# Protein content of extracellular vesicles released by mouse Renca renal carcinoma cells (1 to 419 of 838)

Renca is a mouse renal adenocarcinoma cell line used to model renal cell carcinoma. The cells were kept in serum-free medium for 24 hours under normal (21%) or low (1%) oxygen. Extracellular vesicles, small membrane-bound particles that cells release, were then purified from the medium by ultracentrifugation followed by size-exclusion chromatography. Low oxygen is common inside solid tumours, and cancer-derived vesicles are thought to help tumour growth and invasion.

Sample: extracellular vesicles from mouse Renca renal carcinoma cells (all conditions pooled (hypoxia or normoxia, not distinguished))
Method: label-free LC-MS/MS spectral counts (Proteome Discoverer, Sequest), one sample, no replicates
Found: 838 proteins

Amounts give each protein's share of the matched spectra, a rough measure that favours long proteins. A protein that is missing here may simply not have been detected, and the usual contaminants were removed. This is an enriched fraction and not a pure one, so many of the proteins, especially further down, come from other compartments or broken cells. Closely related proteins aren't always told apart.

1. Serpine1 (Plasminogen activator inhibitor 1); 2.1%
2. Hspa8 (Heat shock cognate 71 kDa protein); 1.4%
3. Hsp90ab1 (Heat shock protein HSP 90-beta); 1.2%
4. Pkm (Pyruvate kinase PKM); 1.2%
5. Eef2 (Elongation factor 2); 1.1%
6. Vcl (Vinculin); 0.99%
7. Msn (Moesin); 0.96%
8. Cp (Ceruloplasmin); 0.91%
9. C3 (Complement C3); 0.88%
10. App (Amyloid-beta precursor protein); 0.86%
11. Psap (Prosaposin); 0.83%
12. Hspa5 (Endoplasmic reticulum chaperone BiP); 0.79%
13. Hsp90aa1 (Heat shock protein HSP 90-alpha); 0.79%
14. Eno1 (Alpha-enolase); 0.78%
15. Ywhaz (14-3-3 protein zeta/delta); 0.77%
16. Actb (Actin, cytoplasmic 1); 0.75%
17. Tkt (Transketolase); 0.74%
18. Pcsk9 (Proprotein convertase subtilisin/kexin type 9); 0.73%
19. Serpinf1 (Pigment epithelium-derived factor); 0.71%
20. Pcolce (Procollagen C-endopeptidase enhancer 1); 0.69%
21. Thbs1 (Thrombospondin-1); 0.69%
22. Fbln1 (Fibulin-1); 0.69%
23. Pgk1 (Phosphoglycerate kinase 1); 0.68%
24. Actn4 (Alpha-actinin-4); 0.63%
25. Ncl (Nucleolin); 0.61%
26. Actn1 (Alpha-actinin-1); 0.56%
27. Myh9 (Myosin-9); 0.55%
28. Ldha (L-lactate dehydrogenase A chain); 0.55%
29. Ywhae (14-3-3 protein epsilon); 0.53%
30. Aldoa (Fructose-bisphosphate aldolase A); 0.51%
31. Eef1a1 (Elongation factor 1-alpha 1); 0.5%
32. Pdia3 (Protein disulfide-isomerase A3); 0.49%
33. P4hb (Protein disulfide-isomerase); 0.47%
34. Hspa4 (Heat shock 70 kDa protein 4); 0.45%
35. Gdi2 (Rab GDP dissociation inhibitor beta); 0.44%
36. Taldo1 (Transaldolase); 0.43%
37. Fdps (Farnesyl pyrophosphate synthase); 0.4%
38. Cars1 (Cysteine--tRNA ligase, cytoplasmic); 0.4%
39. Ctsd (Cathepsin D); 0.4%
40. Vim (Vimentin); 0.37%
41. Aebp1 (Adipocyte enhancer-binding protein 1); 0.37%
42. Calr (Calreticulin); 0.35%
43. Serpina12 (Serpin A12); 0.35%
44. Gpc1 (Glypican-1); 0.35%
45. Rars1 (Arginine--tRNA ligase, cytoplasmic); 0.34%
46. Gapdh (Glyceraldehyde-3-phosphate dehydrogenase); 0.34%
47. Col12a1 (Collagen alpha-1(XII) chain); 0.33%
48. Ywhag (14-3-3 protein gamma); 0.32%
49. Ero1a (ERO1-like protein alpha); 0.32%
50. Ywhaq (14-3-3 protein theta); 0.32%
51. Pgm1 (Phosphoglucomutase-1); 0.32%
52. Sars1 (Serine--tRNA ligase, cytoplasmic); 0.31%
53. Tpt1 (Translationally-controlled tumor protein); 0.3%
54. Phgdh (D-3-phosphoglycerate dehydrogenase); 0.3%
55. Stip1 (Stress-induced-phosphoprotein 1); 0.3%
56. Ipo5 (Importin-5); 0.3%
57. Scpep1 (Retinoid-inducible serine carboxypeptidase); 0.3%
58. Pltp (Phospholipid transfer protein); 0.29%
59. Gars1 (Glycine--tRNA ligase); 0.29%
60. Ctsb (Cathepsin B); 0.29%
61. Clu (Clusterin); 0.29%
62. Prdx1 (Peroxiredoxin-1); 0.29%
63. Prdx6 (Peroxiredoxin-6); 0.28%
64. Eef1g (Elongation factor 1-gamma); 0.28%
65. Cdh16 (Cadherin-16); 0.28%
66. Cand1 (Cullin-associated NEDD8-dissociated protein 1); 0.28%
67. Nucb1 (Nucleobindin-1); 0.27%
68. Lmna (Prelamin-A/C); 0.27%
69. Sparc (SPARC); 0.27%
70. Tuba1a (Tubulin alpha-1A chain); 0.26%
71. Tpi1 (Triosephosphate isomerase); 0.26%
72. Hspd1 (60 kDa heat shock protein, mitochondrial); 0.26%
73. Idh1 (Isocitrate dehydrogenase [NADP] cytoplasmic); 0.26%
74. Lta4h (Leukotriene A-4 hydrolase); 0.26%
75. Tpm1 (Tropomyosin alpha-1 chain); 0.25%
76. Ddb1 (DNA damage-binding protein 1); 0.25%
77. Lgmn (Legumain); 0.25%
78. Plod1 (Procollagen-lysine,2-oxoglutarate 5-dioxygenase 1); 0.25%
79. Pgd (6-phosphogluconate dehydrogenase, decarboxylating); 0.25%
80. Mdh2 (Malate dehydrogenase, mitochondrial); 0.25%
81. Nme1 (Nucleoside diphosphate kinase A); 0.24%
82. Gstp1 (Glutathione S-transferase P 1); 0.24%
83. Gpi (Glucose-6-phosphate isomerase); 0.24%
84. Ppia (Peptidyl-prolyl cis-trans isomerase A); 0.24%
85. Yars1 (Tyrosine--tRNA ligase, cytoplasmic); 0.24%
86. Sptan1 (Spectrin alpha chain, non-erythrocytic 1); 0.23%
87. Igfbp7 (Insulin-like growth factor-binding protein 7); 0.23%
88. Ezr (Ezrin); 0.23%
89. Tubb5 (Tubulin beta-5 chain); 0.23%
90. Flna (Filamin-A); 0.23%
91. Qsox1 (Sulfhydryl oxidase 1); 0.23%
92. Hsp90b1 (Endoplasmin); 0.23%
93. Lgals3bp (Galectin-3-binding protein); 0.22%
94. Anxa2 (Annexin A2); 0.22%
95. Got1 (Aspartate aminotransferase, cytoplasmic); 0.22%
96. Pcna (Proliferating cell nuclear antigen); 0.21%
97. Tars1 (Threonine--tRNA ligase 1, cytoplasmic); 0.21%
98. Ahcy (Adenosylhomocysteinase); 0.21%
99. Park7 (Parkinson disease protein 7 homolog); 0.2%
100. Pgam1 (Phosphoglycerate mutase 1); 0.2%
101. Aco2 (Aconitate hydratase, mitochondrial); 0.2%
102. C1ra (Complement C1r-A subcomponent); 0.2%
103. Kpnb1 (Importin subunit beta-1); 0.19%
104. Akr1b1 (Aldo-keto reductase family 1 member B1); 0.19%
105. Pa2g4 (Proliferation-associated protein 2G4); 0.19%
106. Ctsl (Procathepsin L); 0.19%
107. Lbp (Lipopolysaccharide-binding protein); 0.19%
108. Tln1 (Talin-1); 0.18%
109. Serpinb6 (Serpin B6); 0.18%
110. Wars1 (Tryptophan--tRNA ligase, cytoplasmic); 0.18%
111. St13 (Hsc70-interacting protein); 0.18%
112. Cndp2 (Cytosolic non-specific dipeptidase); 0.18%
113. Gstm2 (Glutathione S-transferase Mu 2); 0.18%
114. Pdia4 (Protein disulfide-isomerase A4); 0.18%
115. Pacsin2 (Protein kinase C and casein kinase substrate in neurons protein 2); 0.18%
116. Npm1 (Nucleophosmin); 0.18%
117. Rnh1 (Ribonuclease inhibitor); 0.18%
118. Psph (Phosphoserine phosphatase); 0.17%
119. Vcp (Transitional endoplasmic reticulum ATPase); 0.17%
120. Ywhah (14-3-3 protein eta); 0.17%
121. Fgf21 (Fibroblast growth factor 21); 0.17%
122. Cfl1 (Cofilin-1); 0.17%
123. Uap1l1 (UDP-N-acetylhexosamine pyrophosphorylase-like protein 1); 0.17%
124. Lgals1 (Galectin-1); 0.17%
125. Prep (Prolyl endopeptidase); 0.17%
126. Pdia6 (Protein disulfide-isomerase A6); 0.17%
127. C2 (Complement C2); 0.17%
128. Aco1 (Cytoplasmic aconitate hydratase); 0.17%
129. Erap1 (Endoplasmic reticulum aminopeptidase 1); 0.16%
130. Npepps (Puromycin-sensitive aminopeptidase); 0.16%
131. Ywhab (14-3-3 protein beta/alpha); 0.16%
132. Hsph1 (Heat shock protein 105 kDa); 0.16%
133. Mdh1 (Malate dehydrogenase, cytoplasmic); 0.16%
134. Pls3 (Plastin-3); 0.16%
135. Rdx (Radixin); 0.16%
136. Ctsz (Cathepsin Z); 0.16%
137. Kars1 (Lysine--tRNA ligase); 0.16%
138. Ecm1 (Extracellular matrix protein 1); 0.16%
139. Lamc1 (Laminin subunit gamma-1); 0.16%
140. Tagln2 (Transgelin-2); 0.16%
141. Cap1 (Adenylyl cyclase-associated protein 1); 0.15%
142. Me1 (NADP-dependent malic enzyme); 0.15%
143. C1s1 (Complement C1s-1 subcomponent); 0.15%
144. Dpp3 (Dipeptidyl peptidase 3); 0.15%
145. Nme2 (Nucleoside diphosphate kinase B); 0.15%
146. Clic4 (Chloride intracellular channel protein 4); 0.15%
147. Lama5 (Laminin subunit alpha-5); 0.15%
148. Dag1 (Dystroglycan 1); 0.14%
149. Ganab (Neutral alpha-glucosidase AB); 0.14%
150. Btd (Biotinidase); 0.14%
151. Impa1 (Inositol monophosphatase 1); 0.14%
152. Capzb (F-actin-capping protein subunit beta); 0.14%
153. Tgm2 (Protein-glutamine gamma-glutamyltransferase 2); 0.14%
154. Gstm1 (Glutathione S-transferase Mu 1); 0.14%
155. Csf1 (Macrophage colony-stimulating factor 1); 0.14%
156. Arhgdia (Rho GDP-dissociation inhibitor 1); 0.14%
157. Vars1 (Valine--tRNA ligase); 0.14%
158. Art3 (Ecto-ADP-ribosyltransferase 3); 0.13%
159. Spp1 (Osteopontin); 0.13%
160. Ctsa (Lysosomal protective protein); 0.13%
161. Fkbp4 (Peptidyl-prolyl cis-trans isomerase FKBP4); 0.13%
162. Anxa3 (Annexin A3); 0.13%
163. Ppib (Peptidyl-prolyl cis-trans isomerase B); 0.13%
164. Hars1 (Histidine--tRNA ligase, cytoplasmic); 0.13%
165. Ppa1 (Inorganic pyrophosphatase); 0.13%
166. Gsn (Gelsolin); 0.13%
167. Pgp (Glycerol-3-phosphate phosphatase); 0.13%
168. Pnp (Purine nucleoside phosphorylase); 0.13%
169. Got2 (Aspartate aminotransferase, mitochondrial); 0.12%
170. Acot2 (Acyl-coenzyme A thioesterase 2, mitochondrial); 0.12%
171. Tpm4 (Tropomyosin alpha-4 chain); 0.12%
172. Rangap1 (Ran GTPase-activating protein 1); 0.12%
173. Ppp2r1a (Serine/threonine-protein phosphatase 2A 65 kDa regulatory subunit A alpha isoform); 0.12%
174. Selenbp1 (Methanethiol oxidase); 0.12%
175. Efemp1 (EGF-containing fibulin-like extracellular matrix protein 1); 0.12%
176. H2-K1 (H-2 class I histocompatibility antigen, K-D alpha chain); 0.12%
177. H2-D1 (H-2 class I histocompatibility antigen, D-D alpha chain); 0.12%
178. Mmp2 (72 kDa type IV collagenase); 0.12%
179. Hk1 (Hexokinase-1); 0.12%
180. Rplp0 (Large ribosomal subunit protein uL10); 0.12%
181. Aplp2 (Amyloid beta precursor like protein 2); 0.11%
182. Col18a1 (Collagen alpha-1(XVIII) chain); 0.11%
183. Aars1 (Alanine--tRNA ligase, cytoplasmic); 0.11%
184. Hmgb1 (High mobility group protein B1); 0.11%
185. Oat (Ornithine aminotransferase, mitochondrial); 0.11%
186. L1cam (Neural cell adhesion molecule L1); 0.11%
187. Hyou1 (Hypoxia up-regulated protein 1); 0.1%
188. Iqgap1 (Ras GTPase-activating-like protein IQGAP1); 0.1%
189. Hnrnpab (Heterogeneous nuclear ribonucleoprotein A/B); 0.1%
190. Prdx2 (Peroxiredoxin-2); 0.1%
191. Man2a1 (Alpha-mannosidase 2); 0.1%
192. Fbln2 (Fibulin-2); 0.1%
193. Ak2 (Adenylate kinase 2, mitochondrial); 0.1%
194. Pabpc1 (Polyadenylate-binding protein 1); 0.1%
195. Tpm3 (Tropomyosin alpha-3 chain); 0.1%
196. Xpnpep1 (Xaa-Pro aminopeptidase 1); 0.1%
197. Lgals3 (Galectin-3); 0.1%
198. Hist1h2bp (Histone H2B type 1-P); 0.1%
199. G6pdx (Glucose-6-phosphate 1-dehydrogenase X); 0.1%
200. Wdr1 (WD repeat-containing protein 1); 0.1%
201. Aldoc (Fructose-bisphosphate aldolase C); 0.1%
202. Glod4 (Glyoxalase domain-containing protein 4); 0.1%
203. Pfn1 (Profilin-1); 0.1%
204. Aldh9a1 (4-trimethylaminobutyraldehyde dehydrogenase); 0.1%
205. Grn (Progranulin); 0.099%
206. Dnajb11 (DnaJ homolog subfamily B member 11); 0.099%
207. Lcn2 (Neutrophil gelatinase-associated lipocalin); 0.099%
208. Uba1 (Ubiquitin-like modifier-activating enzyme 1); 0.099%
209. Ca2 (Carbonic anhydrase 2); 0.099%
210. Cyrib (CYFIP-related Rac1 interactor B); 0.099%
211. Anxa5 (Annexin A5); 0.099%
212. Rpl10a (Large ribosomal subunit protein uL1); 0.097%
213. Adsl (Adenylosuccinate lyase); 0.094%
214. Set (Protein SET); 0.092%
215. Eif5a (Eukaryotic translation initiation factor 5A-1); 0.092%
216. Gsr (Glutathione reductase, mitochondrial); 0.092%
217. Eif2s1 (Eukaryotic translation initiation factor 2 subunit 1); 0.092%
218. Nudc (Nuclear migration protein nudC); 0.092%
219. Gdi1 (Rab GDP dissociation inhibitor alpha); 0.092%
220. Pebp1 (Phosphatidylethanolamine-binding protein 1); 0.09%
221. Mapk1 (Mitogen-activated protein kinase 1); 0.09%
222. Eif4a2 (Eukaryotic initiation factor 4A-II); 0.088%
223. Sptbn1 (Spectrin beta chain, non-erythrocytic 1); 0.088%
224. Ndrg1 (Protein NDRG1); 0.088%
225. Capza1 (F-actin-capping protein subunit alpha-1); 0.088%
226. Alad (Delta-aminolevulinic acid dehydratase); 0.086%
227. Agrn (Agrin); 0.086%
228. Bmp1 (Bone morphogenetic protein 1); 0.086%
229. Hexb (Beta-hexosaminidase subunit beta); 0.086%
230. Sema3g (Semaphorin-3G); 0.084%
231. Eef1d (Elongation factor 1-delta); 0.084%
232. Gss (Glutathione synthetase); 0.084%
233. Thop1 (Thimet oligopeptidase); 0.082%
234. Dpysl2 (Dihydropyrimidinase-related protein 2); 0.082%
235. Timp2 (Metalloproteinase inhibitor 2); 0.082%
236. Nars1 (Asparagine--tRNA ligase, cytoplasmic); 0.082%
237. Coro1c (Coronin-1C); 0.082%
238. Bcat1 (Branched-chain-amino-acid aminotransferase, cytosolic); 0.08%
239. Gpt (Alanine aminotransferase 1); 0.08%
240. Cct8 (T-complex protein 1 subunit theta); 0.08%
241. Ube2l3 (Ubiquitin-conjugating enzyme E2 L3); 0.08%
242. Adss2 (Adenylosuccinate synthetase isozyme 2); 0.08%
243. Fscn1 (Fascin); 0.08%
244. H4c1 (Histone H4); 0.078%
245. Hmgb2 (High mobility group protein B2); 0.078%
246. Nap1l1 (Nucleosome assembly protein 1-like 1); 0.078%
247. Col6a1 (Collagen alpha-1(VI) chain); 0.078%
248. Hspa9 (Stress-70 protein, mitochondrial); 0.078%
249. Hprt1 (Hypoxanthine-guanine phosphoribosyltransferase); 0.078%
250. Minpp1 (Multiple inositol polyphosphate phosphatase 1); 0.078%
251. Srm (Spermidine synthase); 0.078%
252. Psme1 (Proteasome activator complex subunit 1); 0.078%
253. Rpia (Ribose-5-phosphate isomerase); 0.076%
254. Rida (2-iminobutanoate/2-iminopropanoate deaminase); 0.076%
255. Plxnb2 (Plexin-B2); 0.074%
256. Adamts1 (A disintegrin and metalloproteinase with thrombospondin motifs 1); 0.074%
257. Tinagl1 (Tubulointerstitial nephritis antigen-like); 0.074%
258. Txnrd1 (Thioredoxin reductase 1, cytoplasmic); 0.074%
259. Ext2 (Exostosin-2); 0.074%
260. Isyna1 (Inositol-3-phosphate synthase 1); 0.074%
261. Ap1b1 (AP-1 complex subunit beta-1); 0.074%
262. Psat1 (Phosphoserine aminotransferase); 0.074%
263. Cltc (Clathrin heavy chain 1); 0.072%
264. Ptprg (Receptor-type tyrosine-protein phosphatase gamma); 0.072%
265. Galns (N-acetylgalactosamine-6-sulfatase); 0.072%
266. Rrbp1 (Ribosome-binding protein 1); 0.072%
267. Ube2n (Ubiquitin-conjugating enzyme E2 N); 0.072%
268. Asah1 (Acid ceramidase); 0.072%
269. Atic (Bifunctional purine biosynthesis protein ATIC); 0.072%
270. Rps3 (Small ribosomal subunit protein uS3); 0.072%
271. Esd (S-formylglutathione hydrolase); 0.07%
272. Ifi30 (Gamma-interferon-inducible lysosomal thiol reductase); 0.07%
273. Nrp2 (Neuropilin-2); 0.068%
274. Eef1b (Elongation factor 1-beta); 0.068%
275. Eif2s3x (Eukaryotic translation initiation factor 2 subunit 3, X-linked); 0.068%
276. Etf1 (Eukaryotic peptide chain release factor subunit 1); 0.068%
277. Adh5 (Alcohol dehydrogenase class-3); 0.066%
278. Pla1a (Phospholipase A1 member A); 0.066%
279. Cs (Citrate synthase, mitochondrial); 0.066%
280. Prkar1a (cAMP-dependent protein kinase type I-alpha regulatory subunit); 0.066%
281. Rpl12 (Large ribosomal subunit protein uL11); 0.066%
282. Q9CQ01 (Ribonuclease T2); 0.064%
283. Inhca (Inhibitor of carbonic anhydrase); 0.064%
284. Ube2v2 (Ubiquitin-conjugating enzyme E2 variant 2); 0.064%
285. Psmd5 (26S proteasome non-ATPase regulatory subunit 5); 0.064%
286. Hdgf (Hepatoma-derived growth factor); 0.064%
287. Atp6ap2 (Renin receptor); 0.064%
288. Nampt (Nicotinamide phosphoribosyltransferase); 0.064%
289. Eif6 (Eukaryotic translation initiation factor 6); 0.064%
290. Gas6 (Growth arrest-specific protein 6); 0.064%
291. Efemp2 (EGF-containing fibulin-like extracellular matrix protein 2); 0.064%
292. Adh7 (All-trans-retinol dehydrogenase [NAD(+)] ADH7); 0.064%
293. Eno3 (Beta-enolase); 0.064%
294. Capza2 (F-actin-capping protein subunit alpha-2); 0.062%
295. Pgm2 (Phosphopentomutase); 0.062%
296. Arsa (Arylsulfatase A); 0.062%
297. Ddt (D-dopachrome decarboxylase); 0.062%
298. Cse1l (Exportin-2); 0.062%
299. Naca (Nascent polypeptide-associated complex subunit alpha, muscle-specific form); 0.062%
300. B2m (Beta-2-microglobulin); 0.06%
301. Atp6ap1 (V-type proton ATPase subunit S1); 0.06%
302. Gdf15 (Growth/differentiation factor 15); 0.06%
303. Myg1 (MYG1 exonuclease); 0.06%
304. Bcam (Basal cell adhesion molecule); 0.06%
305. Gart (Trifunctional purine biosynthetic protein adenosine-3); 0.06%
306. Hspa13 (Heat shock 70 kDa protein 13); 0.06%
307. Cacybp (Calcyclin-binding protein); 0.06%
308. Usp14 (Ubiquitin carboxyl-terminal hydrolase 14); 0.06%
309. Vasn (Vasorin); 0.058%
310. Rac1 (Ras-related C3 botulinum toxin substrate 1); 0.058%
311. Cd14 (Monocyte differentiation antigen CD14); 0.058%
312. Mst1 (Hepatocyte growth factor-like protein); 0.058%
313. Cdh3 (Cadherin-3); 0.058%
314. Vat1 (Synaptic vesicle membrane protein VAT-1 homolog); 0.055%
315. Acat2 (Acetyl-CoA acetyltransferase, cytosolic); 0.055%
316. Sae1 (SUMO-activating enzyme subunit 1); 0.055%
317. Flnb (Filamin-B); 0.055%
318. Hnrnpf (Heterogeneous nuclear ribonucleoprotein F); 0.055%
319. Pdcd6ip (Programmed cell death 6-interacting protein); 0.055%
320. Pcbd1 (Pterin-4-alpha-carbinolamine dehydratase); 0.055%
321. Ddx39b (Spliceosome RNA helicase Ddx39b); 0.053%
322. Sdf4 (45 kDa calcium-binding protein); 0.053%
323. Hnrnpk (Heterogeneous nuclear ribonucleoprotein K); 0.053%
324. Man2b1 (Lysosomal alpha-mannosidase); 0.053%
325. Cycs (Cytochrome c, somatic); 0.053%
326. Papln (Papilin); 0.053%
327. Ptprk (Receptor-type tyrosine-protein phosphatase kappa); 0.053%
328. Plod3 (Multifunctional procollagen lysine hydroxylase and glycosyltransferase LH3); 0.053%
329. Eno2 (Gamma-enolase); 0.051%
330. Fasn (Fatty acid synthase); 0.051%
331. Ran (GTP-binding nuclear protein Ran); 0.051%
332. Nrdc (Nardilysin); 0.051%
333. Cpq (Carboxypeptidase Q); 0.051%
334. Tnc (Tenascin); 0.051%
335. Nsfl1c (NSFL1 cofactor p47); 0.049%
336. Gns (N-acetylglucosamine-6-sulfatase); 0.049%
337. Syncrip (Heterogeneous nuclear ribonucleoprotein Q); 0.049%
338. Fh (Fumarate hydratase, mitochondrial); 0.049%
339. Hist2h2aa1 (Histone H2A type 2-A); 0.049%
340. Fstl3 (Follistatin-related protein 3); 0.049%
341. Cth (Cystathionine gamma-lyase); 0.049%
342. Ppp1r7 (Protein phosphatase 1 regulatory subunit 7); 0.049%
343. Atxn10 (Ataxin-10); 0.049%
344. Rack1 (Small ribosomal subunit protein RACK1); 0.049%
345. Arf3 (ADP-ribosylation factor 3); 0.049%
346. Glo1 (Lactoylglutathione lyase); 0.049%
347. Ugp2 (UTP--glucose-1-phosphate uridylyltransferase); 0.049%
348. Dcps (m7GpppX diphosphatase); 0.047%
349. Hexa (Beta-hexosaminidase subunit alpha); 0.047%
350. Asns (Asparagine synthetase [glutamine-hydrolyzing]); 0.047%
351. Samhd1 (Deoxynucleoside triphosphate triphosphohydrolase SAMHD1); 0.047%
352. Acot7 (Cytosolic acyl coenzyme A thioester hydrolase); 0.047%
353. Ppp1ca (Serine/threonine-protein phosphatase PP1-alpha catalytic subunit); 0.047%
354. Rpsa (Small ribosomal subunit protein uS2); 0.047%
355. Prdx4 (Peroxiredoxin-4); 0.045%
356. Pcbp2 (Poly(rC)-binding protein 2); 0.045%
357. Col5a1 (Collagen alpha-1(V) chain); 0.045%
358. Pitpnb (Phosphatidylinositol transfer protein beta isoform); 0.045%
359. Tnfaip6 (Tumor necrosis factor-inducible gene 6 protein); 0.045%
360. Apex1 (DNA repair nuclease/redox regulator APEX1); 0.045%
361. Angptl4 (Angiopoietin-related protein 4); 0.045%
362. Manba (Beta-mannosidase); 0.045%
363. Plec (Plectin); 0.045%
364. Psme2 (Proteasome activator complex subunit 2); 0.045%
365. Heph (Hephaestin); 0.045%
366. Cst3 (Cystatin-C); 0.045%
367. Pfas (Phosphoribosylformylglycinamidine synthase); 0.045%
368. Thbs3 (Thrombospondin-3); 0.045%
369. Nae1 (NEDD8-activating enzyme E1 regulatory subunit); 0.045%
370. Pak2 (Serine/threonine-protein kinase PAK 2); 0.043%
371. Prkcsh (Glucosidase 2 subunit beta); 0.043%
372. Rps27a (Ubiquitin-ribosomal protein eS31 fusion protein); 0.043%
373. Hhipl1 (HHIP-like protein 1); 0.043%
374. Q91V76 (Ester hydrolase C11orf54 homolog); 0.043%
375. Atp6v1a (V-type proton ATPase catalytic subunit A); 0.043%
376. H2-L (H-2 class I histocompatibility antigen, L-D alpha chain); 0.043%
377. Nutf2 (Nuclear transport factor 2); 0.043%
378. Hagh (Hydroxyacylglutathione hydrolase, mitochondrial); 0.043%
379. Ipo9 (Importin-9); 0.041%
380. Idi1 (Isopentenyl-diphosphate Delta-isomerase 1); 0.041%
381. Sf3b3 (Splicing factor 3B subunit 3); 0.041%
382. C4b (Complement C4-B); 0.041%
383. Vegfa (Vascular endothelial growth factor A, long form); 0.041%
384. Cdc37 (Hsp90 co-chaperone Cdc37); 0.041%
385. Ube2k (Ubiquitin-conjugating enzyme E2 K); 0.041%
386. Tiprl (TIP41-like protein); 0.041%
387. Hnrnpd (Heterogeneous nuclear ribonucleoprotein D0); 0.041%
388. Rcc2 (Protein RCC2); 0.041%
389. Rnpep (Aminopeptidase B); 0.041%
390. Eprs1 (Bifunctional glutamate/proline--tRNA ligase); 0.041%
391. Bpnt1 (3'(2'),5'-bisphosphate nucleotidase 1); 0.041%
392. Myl6 (Myosin light polypeptide 6); 0.039%
393. Rexo2 (Oligoribonuclease, mitochondrial); 0.039%
394. Ifnar2 (Interferon alpha/beta receptor 2); 0.039%
395. Capg (Macrophage-capping protein); 0.039%
396. Ppid (Peptidyl-prolyl cis-trans isomerase D); 0.039%
397. Kirrel1 (Kin of IRRE-like protein 1); 0.039%
398. Lamb1 (Laminin subunit beta-1); 0.039%
399. Tcea1 (Transcription elongation factor A protein 1); 0.039%
400. Timp1 (Metalloproteinase inhibitor 1); 0.039%
401. Eml2 (Echinoderm microtubule-associated protein-like 2); 0.039%
402. Ahsa1 (Activator of 90 kDa heat shock protein ATPase homolog 1); 0.039%
403. Nectin2 (Nectin-2); 0.037%
404. Plat (Tissue-type plasminogen activator); 0.037%
405. Arpc2 (Actin-related protein 2/3 complex subunit 2); 0.037%
406. Caprin1 (Caprin-1); 0.037%
407. Srsf1 (Serine/arginine-rich splicing factor 1); 0.037%
408. Xpo1 (Exportin-1); 0.037%
409. Ppm1g (Protein phosphatase 1G); 0.037%
410. Rbbp7 (Histone-binding protein RBBP7); 0.037%
411. Usp5 (Ubiquitin carboxyl-terminal hydrolase 5); 0.037%
412. Pepd (Xaa-Pro dipeptidase); 0.037%
413. Uchl3 (Ubiquitin carboxyl-terminal hydrolase isozyme L3); 0.037%
414. Txnl1 (Thioredoxin-like protein 1); 0.037%
415. Nherf1 (Na(+)/H(+) exchange regulatory cofactor NHE-RF1); 0.037%
416. Inhba (Inhibin beta A chain); 0.037%
417. Btf3 (Transcription factor BTF3); 0.037%
418. H3c2 (Histone H3.2); 0.037%
419. Api5 (Apoptosis inhibitor 5); 0.037%

Secreted proteins such as plasminogen activator inhibitor 1, thrombospondin-1, pigment epithelium-derived factor and procollagen C-endopeptidase enhancer rank high. They sit alongside cytosolic chaperones (HSC70, HSP90), glycolytic enzymes and cytoskeletal linkers such as vinculin and moesin, which are typical of vesicle cargo. Size-exclusion preparations can carry over soluble secreted proteins, so not every protein listed is necessarily inside vesicles. Values are each protein's share of all spectra counted, not absolute amounts.